**MAU2 (MAU2 chromatid cohesion factor homolog), Homo sapiens**

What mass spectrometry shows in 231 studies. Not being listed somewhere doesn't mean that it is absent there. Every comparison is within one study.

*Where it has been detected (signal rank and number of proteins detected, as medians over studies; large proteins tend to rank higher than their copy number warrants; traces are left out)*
- PEO1 cells — no. 930 of 6300 (1 study)
- OV81.2 cells — no. 1600 of 7200 (1 study)
- OV231 cells — no. 1700 of 7200 (1 study)
- iPSC-derived cardiomyocytes — no. 1900 of 8600 (2 studies, 1300 to 2600)
- pelvis bone marrow — no. 1700 of 5500 (1 study)
- vertebra bone marrow — no. 1700 of 5400 (1 study)
- CD4+ CAR-T cells — no. 2000 of 5100 (1 study)
- D283 Med cells — no. 2900 of 9600 (1 study)
- medulloblastoma tumor — no. 2700 of 8300 (1 study)
- HBLAK cells — no. 1500 of 2400 (1 study)
- OVCAR-3 cells — no. 3000 of 8700 (2 studies, 1200 to 4800)
- cervical squamous cell carcinoma cells — no. 2600 of 6300 (1 study)
- patient-derived glioblastoma cells — no. 2200 of 4100 (1 study)
- TIG-3 cells — no. 2800 of 6700 (1 study)
- NCI-H660 cells — no. 3400 of 9500 (1 study)
- patient-derived tumoroids — no. 2900 of 6600 (1 study)
- germinal vesicle oocytes — no. 2800 of 6000 (1 study)
- Merkel cell carcinoma xenograft tumor (Homo sapiens with Mus musculus) — no. 3800 of 11000 (1 study)
- OCI-Ly1 cells — no. 3200 of 7900 (1 study)
- HMy2.C1R cells — no. 3200 of 7700 (1 study)
- MDA-MB-231-LM2 cells — no. 2800 of 5600 (1 study)
- iPSC-derived neural cells — no. 3400 of 8300 (1 study)
- telencephalic organoids — no. 2900 of 5900 (1 study)
- HT-1080 cells — no. 3600 of 8900 (1 study)
- KYSE-270 cells — no. 3500 of 8300 (1 study)
- CD4+ T cells — no. 3400 of 7700 (2 studies, 3300 to 3500)
- N/TERT-1 keratinocytes — no. 3200 of 6900 (1 study)
- SUM159PT cells — no. 3000 of 6000 (2 studies, 2400 to 3600)
- iPSC-derived macrophages — no. 3700 of 9100 (1 study)
- U937 cells — no. 3100 of 6400 (1 study)
- MEG-01 cells — no. 3400 of 7400 (1 study)
- QBI-293 cells — no. 3300 of 7000 (1 study)
- THP-1 cells — no. 3100 of 6300 (2 studies, 2400 to 3900)
- SK-BR-3 cells — no. 3000 of 5600 (1 study)
- KM12 cells — no. 3300 of 6700 (1 study)
- Huh7 cells (Homo sapiens with Severe acute respiratory syndrome coronavirus 2) — no. 3500 of 7600 (1 study)
- BT-20 cells — no. 3600 of 8100 (1 study)
- naive T cells — no. 3000 of 5400 (1 study)
- U1 cells (Homo sapiens with Human immunodeficiency virus 1) — no. 3300 of 6400 (1 study)
- iPSC-derived neurons — no. 3600 of 7500 (4 studies, 2900 to 5000)
- medulloblastoma — no. 3700 of 7700 (2 studies, 2700 to 4700)
- BE(2)-C cells — no. 3600 of 7400 (1 study)
- memory T cells — no. 3100 of 5500 (1 study)
- MV4-11 cells — no. 3600 of 7400 (3 studies, 3000 to 4800)
- T-REx-293 cells — no. 4000 of 8900 (1 study)
- MDA-MB-468 cells — no. 3900 of 8200 (2 studies, 2500 to 5200)
- 293T cells (Homo sapiens with Severe acute respiratory syndrome coronavirus 2) — no. 3700 of 7600 (1 study)
- MCF10A cells — no. 3700 of 7500 (2 studies, 2600 to 4700)
- BT-474 cells — no. 3300 of 6100 (3 studies, 2500 to 3700)
- LM3 cells — no. 3100 of 5300 (1 study)
- 293T cells — no. 3700 of 7600 (1 study)
- embryonic stem cells — no. 3900 of 8000 (4 studies, 2400 to 6000)
- NCI-H1568 cells — no. 3700 of 7200 (1 study)
- MOLT-4 cells — no. 3400 of 6100 (1 study)
- MM.1S cells — no. 3900 of 7600 (2 studies, 3500 to 4200)
- SaOS-2 cells — no. 3700 of 7000 (1 study)
- fibroblasts — no. 3900 of 7600 (1 study)
- embryoid bodies — no. 4300 of 9500 (1 study)
- IMR-90 cells — no. 3900 of 7500 (1 study)
- lentoid bodies — no. 4200 of 8700 (1 study)
- U2OS cells — no. 4200 of 8700 (3 studies, 3800 to 5700)
- H460 cells — no. 3600 of 6500 (1 study)
- neural progenitor cells — no. 3800 of 7300 (3 studies, 3200 to 3900)
- LP-1 cells — no. 4100 of 8100 (1 study)
- HEK293 cells — no. 3900 of 7400 (18 studies, middle half 3500 to 4400)
- Ewing sarcoma cells — no. 3900 of 7300 (1 study)
- VCaP cells — no. 3900 of 7100 (1 study)
- OPM-2 cells — no. 4100 of 8100 (1 study)
- skull — no. 3300 of 5100 (1 study)
- HT-29 cells — no. 4500 of 9400 (2 studies, 4300 to 4600)
- JJN-3 cells — no. 4300 of 8400 (1 study)
- NCI-H1975 cells — no. 4100 of 7900 (1 study)
- COR-L24 cells — no. 4300 of 8500 (1 study)
- T47D cells — no. 3700 of 6200 (2 studies, 2900 to 4500)
- colorectal cancer organoids — no. 3800 of 6400 (1 study)
- NCI-H929 cells — no. 4400 of 8500 (1 study)
- pelvis — no. 3600 of 5400 (1 study)
- Huh7 cells — no. 4100 of 7300 (8 studies, middle half 3600 to 4700)
- HAP1 cells — no. 4500 of 8600 (3 studies, 3400 to 5400)
- HEK293T cells — no. 4200 of 7400 (13 studies, middle half 3900 to 4600)
- A-498 cells — no. 4200 of 7400 (1 study)
- induced pluripotent stem cells — no. 4300 of 7800 (10 studies, middle half 3300 to 4700)
- A431 cells — no. 4400 of 8000 (2 studies, 4200 to 4500)
- OECM-1 cells — no. 4000 of 6700 (1 study)
- HPAC cells — no. 3800 of 6100 (1 study)
- HEK293T cells (Homo sapiens with Severe acute respiratory syndrome coronavirus 2) — no. 3600 of 5200 (1 study)
- colon cancer cells — no. 3800 of 6100 (1 study)
- blood neutrophils — no. 3500 of 5000 (1 study)
- T24 cells — no. 4400 of 7700 (2 studies, 3600 to 5100)
- BT-549 cells — no. 4200 of 7000 (1 study)
- A549 cells — no. 4500 of 8000 (2 studies, 4100 to 4900)
- CD34+ hematopoietic stem/progenitor cells — no. 4200 of 7000 (1 study)
- Panc 10.05 cells — no. 3700 of 5500 (1 study)
- LS180 cells — no. 5300 of 11000 (1 study)
- stem cell-derived cerebral organoids — no. 3800 of 5600 (1 study)
- A549 cells (Homo sapiens with Simian adenovirus Y25 with Severe acute respiratory syndrome coronavirus 2) — no. 4100 of 6400 (1 study)
- iPSC-derived neuronal cells — no. 4500 of 7600 (1 study)
- SU.86.86 cells — no. 4600 of 7900 (1 study)
- HUVEC — no. 4500 of 7500 (4 studies, 4200 to 5700)
- HepG2 cells — no. 4700 of 8200 (5 studies, 2200 to 5700)
- Jurkat cells — no. 4500 of 7600 (6 studies, 3000 to 5300)
- vertebra — no. 3900 of 5700 (1 study)
- SH-SY5Y cells — no. 4700 of 8100 (8 studies, middle half 3900 to 5200)
- OCI-AML3 cells — no. 4100 of 6000 (1 study)
- HFFF-TERT fibroblasts (Homo sapiens with human cytomegalovirus) — no. 4000 of 5800 (1 study)
- mobilized peripheral blood CD34+ cells — no. 4800 of 8300 (1 study)
- lung — no. 5300 of 9800 (2 studies, 4400 to 6200)
- HCT116 cells — no. 5100 of 9000 (3 studies, 4900 to 5800)
- PSN1 cells — no. 5000 of 8900 (1 study)
- A375 cells — no. 4800 of 8000 (3 studies, 4000 to 5000)
- MIA PaCa-2 cells — no. 4500 of 7000 (3 studies, 3500 to 5200)
- brain — no. 4300 of 6300 (1 study)
- trophectoderm-like cells — no. 5000 of 8600 (1 study)
- leukemic stem/progenitor cells — no. 4800 of 7800 (1 study)
- MDA-MB-231 cells — no. 5000 of 8500 (6 studies, 2700 to 6500)
- SEM cells — no. 4900 of 8100 (1 study)
- induced neurons — no. 4700 of 7600 (3 studies, 3200 to 5500)
- hESC-derived organoids — no. 4600 of 7200 (1 study)
- lymphoma cell lines — no. 5200 of 9100 (1 study)
- MFM223 and MDA-MB-231 cells — no. 4500 of 6900 (1 study)
- Caco-2 cells — no. 4700 of 7400 (1 study)
- Calu-3 cells — no. 4700 of 7400 (1 study)
- K562 cells — no. 4700 of 7400 (10 studies, middle half 3800 to 5100)
- HEK293 Flp-In cells — no. 5100 of 8400 (1 study)
- Caco-2 cells (Homo sapiens with Severe acute respiratory syndrome coronavirus 2) — no. 4800 of 7400 (1 study)
- LPS141 cells — no. 4500 of 6600 (1 study)
- glioblastoma cells — no. 4700 of 7200 (1 study)
- KM12SM cells — no. 4600 of 6700 (1 study)
- gastric cancer cell lines — no. 4800 of 7500 (1 study)
- GAMG cells — no. 4500 of 6600 (1 study)
- SW620 cells — no. 4600 of 6800 (3 studies, 3600 to 4700)
- TT cells — no. 5100 of 8100 (1 study)
- Flp-In 293 cells — no. 4900 of 7700 (1 study)
- Huh7 cells (Homo sapiens with MERS coronavirus) — no. 4700 of 6900 (1 study)
- Ramos cells — no. 4600 of 6600 (1 study)
- iPSC-derived retinal pigment epithelium — no. 4900 of 7600 (1 study)
- LM2 cells — no. 4900 of 7400 (1 study)
- PC-3 cells — no. 5200 of 8300 (2 studies, 5000 to 5300)
- glioma stem cells — no. 4800 of 7000 (1 study)
- organotypic epidermis — no. 4700 of 6700 (1 study)
- iPSC-derived endothelial cells — no. 4700 of 6700 (1 study)
- RKO cells — no. 4800 of 7000 (1 study)
- foreskin fibroblasts — no. 5400 of 9000 (1 study)
- SW480 cells — no. 5300 of 8500 (3 studies, 4800 to 5800)
- A549 cells (Homo sapiens with Influenza A virus) — no. 5300 of 8600 (1 study)
- SNU-C5 cells — no. 5100 of 8000 (1 study)
- SNU-C5 cells (Homo sapiens with Escherichia coli) — no. 5500 of 9100 (1 study)
- Calu-3 cells (Homo sapiens with Severe acute respiratory syndrome coronavirus 2) — no. 5000 of 7400 (1 study)
- Flp-In T-REx 293 cells — no. 5300 of 8300 (1 study)
- NALM-6 cells — no. 5200 of 8100 (1 study)
- LNCaP cells — no. 5400 of 8800 (1 study)
- KCNR cells — no. 5400 of 8700 (1 study)
- NCI-H2030 cells — no. 5200 of 7900 (1 study)
- ARPE-19 cells — no. 5300 of 8300 (1 study)
- MEL202 R625G-DEG cells — no. 5200 of 7900 (1 study)
- SK-MEL-147 cells — no. 5200 of 8000 (1 study)
- PANC-1 cells — no. 5400 of 8500 (2 studies, 5300 to 5500)
- cultured cancer cells — no. 5400 of 8300 (1 study)
- H441 cells — no. 5100 of 7600 (1 study)
- Mast97 cells — no. 5700 of 8700 (1 study)
- BLM cells — no. 5400 of 7700 (1 study)
- MCF7 cells — no. 5500 of 8000 (5 studies, 4300 to 5600)
- 1321N1 cells — no. 6400 of 11000 (1 study)
- HMC3 cells — no. 5600 of 8200 (1 study)
- MAST109 cells — no. 6000 of 8700 (1 study)
- prostate cancer cells — no. 6300 of 9600 (1 study)
- SK-MEL-28 cells — no. 6700 of 11000 (1 study)
- kidney tubular epithelial cells — no. 6400 of 9200 (1 study)

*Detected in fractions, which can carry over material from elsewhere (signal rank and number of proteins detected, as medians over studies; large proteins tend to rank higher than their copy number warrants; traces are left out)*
- P493-6 cells, membranes — no. 700 of 2700 (1 study)
- Huh7 cells, nucleus — no. 1200 of 4200 (1 study)

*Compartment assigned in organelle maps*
- nucleus — NCI-H1975 cells, NCI-H2009 cells, HEK293 cells, iNeurons
- nucleus, including speckles — HCC827 cells, NCI-H322 cells, U251 cells

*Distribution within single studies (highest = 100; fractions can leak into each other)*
- HCC70 cells 100, HCC1187 cells 83, MCF7 cells 73, HCC1937 cells 72, down to HCC1569 cells 31
- KYSE-270 cells 100, COR-L24 cells 64, SU.86.86 cells 45, TT cells 34
- induced pluripotent stem cells 100, iPSC-derived endothelial cells 19, HUVEC 17
- NCI-H1975 cells 100, A431 cells 77, LPS141 cells 77, K562 cells 60, down to SK-MEL-2 cells 35
- fractions of neural stem cells: nucleus 100, whole 22, cytosol 19

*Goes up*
- development group (neonates and infants) vs children and adults, in brain microvessels isolated from post-mortem human cortex: 3.7x (n=10)
- FBL knockdown vs scrambled control, 96 h, in cultured human cells: 1.5x (n=3)
- 14 days of differentiation (PBS) vs undifferentiated, in human neural stem cells differentiated in culture for 14 days vs human neural stem cells in culture: 1.6x (n=3)
- heat shock vs control, in crude chromatin fraction of human HEK293 cells: 1.7x (n=3)
- heat shock followed by recovery vs control, in crude chromatin fraction of human HEK293 cells: 1.6x (n=3)
- Ngn2-induced neurons (18 days) vs hiPSCs, in human hiPSC-derived Ngn2-induced neurons vs human hiPSCs: 3.4x (n=2)
- iPSC 201B7 vs parental dermal fibroblasts, in human induced pluripotent stem cells 201B7 vs human dermal fibroblasts HDF1388 in culture: 3.2x (n=3)
- day 3 vs day 0 of doxycycline-induced NGN3 differentiation, in human NGN3-inducible iPSC-derived neurons (NGN3m line) differentiated in culture: 1.7x (n=3)
- day 5 vs day 0 of doxycycline-induced NGN3 differentiation, in human NGN3-inducible iPSC-derived neurons (NGN3m line) differentiated in culture: 2.6x (n=3)
- large cell neuroendocrine carcinoma vs adenocarcinoma, in early-stage non-small cell lung cancer tumours: 1.5x (n=10)
- hydroxychloroquine vs water control, in human MIA PaCa-2 pancreatic cancer cells: quantified only in HCQ (n=3)
- signet ring carcinoma cells vs non-cancerous epithelial cells, in laser-microdissected cells from formalin-fixed prostate tissue of a patient with signet ring cell carcinoma: 1.8x (n=3)
- TA shRNA knockdown vs wild type (10 days), in human WaGa Merkel cell carcinoma cells: 1.5x (n=3)

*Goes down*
- 22Rv1 prostate cancer cells vs benign RWPE-1 cells, both in MEM, in human 22Rv1 prostate cancer cells vs human RWPE-1 benign prostate epithelial cells: 1.6x (n=3)
- CR-1-31-B (10 nM, 36 h) vs DMSO, in human A375 melanoma cells: 1.6x (n=4)
- BRAF-inhibitor-resistant A375R vs parental A375, both DMSO-treated, in BRAF-inhibitor-resistant human A375R melanoma cells selected with PLX4032 vs human A375 melanoma cells: 1.8x (n=4)
- RS-35d (20 µM, 24 h) vs DMSO vehicle, in human BxPC-3 pancreatic ductal adenocarcinoma cells: 8x (n=3)
- polychromatophilic stage vs late basophilic stage, in FACS-sorted erythroid cells from in vitro differentiation of human CD34+ hematopoietic stem and progenitor cells: 2.2x (n=4)
- doxycycline-induced EWSR1-FLI1 knockdown vs untreated, in human EW-7 Ewing sarcoma cells with doxycycline-inducible EWSR1-FLI1 shRNA: 1.5x (n=3)
- 5 µM FRB56 vs untreated, in patient-derived GNS166 glioma stem cells cultured as adherent neural stem cell cultures: 1.6x (n=4)
- TGFB1 (10 ng/mL, 48 h) vs untreated, in human HCCLM3 hepatocellular carcinoma cells: 1.5x (n=3)
- 0.2 mM CoCl2 (24 h) vs untreated, in human HEK293T cells: 1.6x (n=3)
- Inflachromene (5 days) vs untreated, in proliferative early-passage human IMR90 lung fibroblasts: 1.7x (n=3)
- day 8 vs day 0 of neuronal differentiation, in H9 human embryonic stem cells differentiating into induced neurons by NGN2 induction: 1.5x (n=2)
- day 10 vs day 0 of neuronal differentiation, in H9 human embryonic stem cells differentiating into induced neurons by NGN2 induction: 1.5x (n=2)
- day 60 vs day 5 of maturation, cTnC D65A mutant, in human iPSC-derived cardiomyocytes: 11x (n=3)
- iPSC-derived endothelial cells (day 21) vs undifferentiated iPSCs, in human iPSC-derived endothelial cells vs human induced pluripotent stem cells: 5.2x (n=3)
- day 10 of neuronal differentiation vs undifferentiated iPSCs, in human KOLF2.1J iPSCs differentiated into neurons in culture: 1.5x (n=5)
- day 14 of neuronal differentiation vs undifferentiated iPSCs, in human KOLF2.1J iPSCs differentiated into neurons in culture: 1.8x (n=5)
- day 21 of neuronal differentiation vs undifferentiated iPSCs, in human KOLF2.1J iPSCs differentiated into neurons in culture: 2.3x (n=5)
- day 28 of neuronal differentiation vs undifferentiated iPSCs, in human KOLF2.1J iPSCs differentiated into neurons in culture: 2.5x (n=5)
- LNCaP prostate cancer cells vs benign RWPE-1 cells, both in MEM, in human LNCaP prostate cancer cells vs human RWPE-1 benign prostate epithelial cells: 2x (n=3)
- palbociclib (7 days) vs DMSO, in serum-containing medium, in human MDA-MB-231 breast cancer cells: 1.4x (n=2)
- palbociclib (7 days) vs DMSO, serum-free medium for the last 24 h, in human MDA-MB-231 breast cancer cells: 1.6x (n=3)
- PC3 prostate cancer cells vs benign RWPE-1 cells, both in MEM, in human PC3 prostate cancer cells vs human RWPE-1 benign prostate epithelial cells: 1.5x (n=3)
- day 18 vs day 0 of neuronal induction, 2D culture, in human ReNcell neural stem cells differentiated into neurons: 1.6x (n=2)
- FT671 vs DMSO, undifferentiated, in human SH-SY5Y neuroblastoma cells: 1.7x (n=3)
- differentiation for 10 days vs undifferentiated, wild type, in human SH-SY5Y neuroblastoma cells: 1.6x (n=3)

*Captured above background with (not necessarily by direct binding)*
- N3pSof probe (100 µM) vs DMSO, in probe-labelled protein enrichments from human HEK293T cells: 2.2x (n=4)
- EZH2 ProtA-TurboID vs IgG control, after DMSO, in human NCI-H69 small cell lung cancer cells: 2.2x (n=3)
- AR pull-down vs normal rabbit serum control pull-down, both with DHT for 2 h, in RIME chromatin pull-downs from human VCaP cells: quantified only in AR DMSO DHT (n=3)

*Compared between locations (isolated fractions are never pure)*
- nucleus vs cytosol, resting cells, in Homo sapiens CD4+ T cells: 5.5x higher (n=3)
- foreskin fibroblasts vs H9 embryonic stem cells, in Homo sapiens: 1.3x lower (n=3)
- nuclear vs cytoplasmic fraction, mock-infected, in Homo sapiens foreskin fibroblasts: quantified only in Nucleus mock (n=3)
- HUVECs vs iPSCs, in Homo sapiens: 4.6x lower (n=3)
- nucleus vs whole cell input, in human neural stem cells: 4x higher (n=4)
- nucleus vs cytosol, in human neural stem cells: 4.9x higher (n=4)